**Escherichia coli ptsP Phosphoenolpyruvate-dependent phosphotransferase system [P37177]**

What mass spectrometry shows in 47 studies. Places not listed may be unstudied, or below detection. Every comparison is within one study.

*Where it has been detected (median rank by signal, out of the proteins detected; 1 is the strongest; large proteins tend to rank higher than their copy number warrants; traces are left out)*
• adhered cells  rank 360 of 950 (1 study)
• cultured cells (Escherichia coli with Escherichia virus T7)  rank 900 of 2700 (1 study)
• cultured cells (Escherichia coli with Piromyces finnis)  rank 790 of 1600 (1 study)
• biofilm  rank 1000 of 2100 (2 studies, 870 to 1100)
• cultured cells  rank 980 of 1900 (41 studies, middle half 650 to 1200)
• cultured cells (Escherichia coli with Escherichia phage hildybeyeler)  rank 1400 of 2400 (1 study)

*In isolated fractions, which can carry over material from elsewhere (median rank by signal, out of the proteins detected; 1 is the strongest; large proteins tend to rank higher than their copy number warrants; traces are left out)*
• cultured cells, protein aggregates  rank 84 of 2400 (1 study)
• cultured cells, membrane vesicles  rank 160 of 1500 (1 study)
• cultured cells, membrane vesicles, gradient fraction 8  rank 190 of 2000 (1 study)
• cultured cells, membrane vesicles, gradient fraction 10  rank 160 of 1100 (1 study)
• cultured cells, membrane vesicles, gradient fraction 7  rank 270 of 2000 (1 study)
• cultured cells, membrane vesicles, gradient fraction 11  rank 300 of 1900 (1 study)
• cultured cells, membranes  rank 350 of 2000 (1 study)
• cultured cells, membrane vesicles, gradient fraction 6  rank 360 of 2000 (1 study)
• cultured cells, membrane vesicles, gradient fraction 5  rank 460 of 2000 (1 study)
• cultured cells, membrane vesicles, gradient fraction 4  rank 510 of 2000 (1 study)

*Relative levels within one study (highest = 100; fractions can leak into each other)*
• fractions of cultured cells: membrane vesicles 100, membrane vesicles, gradient fraction 8 99, membrane vesicles, gradient fraction 10 79, membrane vesicles, gradient fraction 7 72, down to membrane vesicles, gradient fraction 3 39

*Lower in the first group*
• Escherichia coli K-12 cells | editing-deficient IleRS vs wild-type IleRS, both with clpB deletion and norvaline added | 1.6x (n=4)
• Escherichia coli K-12 cells | norvaline added vs no addition, editing-deficient IleRS with clpB deletion | 1.6x (n=4)
• Escherichia coli K-12 cells | norvaline added vs no addition, editing-deficient IleRS | 1.5x (n=4)
• Escherichia coli W3110 Δrha cells carrying a rhamnose-inducible expression vector, grown in LB | periplasmic hGH production (DsbA signal peptide) vs empty vector | 1.6x (n=3)
• Escherichia coli K-12 cells growing in LB | 90 min outgrowth vs stationary phase (0 min) | 5.9x (n=2)
• Escherichia coli MG1655 cultures grown to mid-log phase | rpoB H526Y mutant vs wild type | 3.5x (n=3)
• engineered formatotrophic Escherichia coli K4 strains carrying the mevalonate pathway plasmid | evolved K4Me2 vs K4e parental strain, during mevalonate production | 2.3x (n=4)